Homo sapiens CD40 ligand (CD40LG)

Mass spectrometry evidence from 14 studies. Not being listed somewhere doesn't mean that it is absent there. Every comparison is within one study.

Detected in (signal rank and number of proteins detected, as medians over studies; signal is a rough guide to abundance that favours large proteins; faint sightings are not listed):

- blood platelets; #1200 of 3200 (3 studies, 850 to 1600)
- CD4+ CAR-T cells; #2300 of 5100 (1 study)
- peripheral blood mononuclear cells; #2700 of 6300 (1 study)
- platelets; #2100 of 3800 (2 studies, 2000 to 2300)
- activated CD4+ T cells; #2200 of 3400 (1 study)
- CD4+ T cells; #3600 of 7700 (2 studies, 2000 to 5200)
- Jurkat cells; #4600 of 7500 (1 study)

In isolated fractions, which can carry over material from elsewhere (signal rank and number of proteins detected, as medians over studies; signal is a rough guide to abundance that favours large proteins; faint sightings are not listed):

- Jurkat cells, extracellular vesicles; #860 of 3600 (1 study)

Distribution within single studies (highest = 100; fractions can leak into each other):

- Jurkat cells 100, RPMI-8402 cells 71, MOLT-3 cells 61, P12-ICHIKAWA cells 49, down to COG-LL-355h cells 3

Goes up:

- anti-CD3/CD28 activation (12 h) vs unstimulated — human CD4+ T cells isolated from peripheral blood — quantified only in CD4 12 h (n=3)